## PP2A1 – Serine/threonine-protein phosphatase PP2A-1 catalytic subunit, Arabidopsis thaliana

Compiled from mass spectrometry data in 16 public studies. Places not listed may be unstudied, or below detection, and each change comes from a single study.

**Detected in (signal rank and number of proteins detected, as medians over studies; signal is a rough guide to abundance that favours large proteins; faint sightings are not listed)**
  seed — #1800 of 7800 (1 study)
  root — #2100 of 6600 (5 studies, 1800 to 4000)
  seedling — #1900 of 5400 (5 studies, 1600 to 2800)
  whole plant — #2400 of 4300 (2 studies, 1700 to 3100)
  leaf epidermis — #2300 of 3700 (1 study)
  shoot — #2600 of 4400 (3 studies, 2100 to 3000)
  mature pollen — #2500 of 3700 (1 study)

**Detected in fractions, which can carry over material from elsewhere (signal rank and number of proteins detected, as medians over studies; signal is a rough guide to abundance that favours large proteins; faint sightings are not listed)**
  cell suspension culture, soluble fraction — #1300 of 6000 (1 study)

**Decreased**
  Arabidopsis thaliana Col-0 plants | nitrogen starvation vs control with nitrogen | 4× (n=4)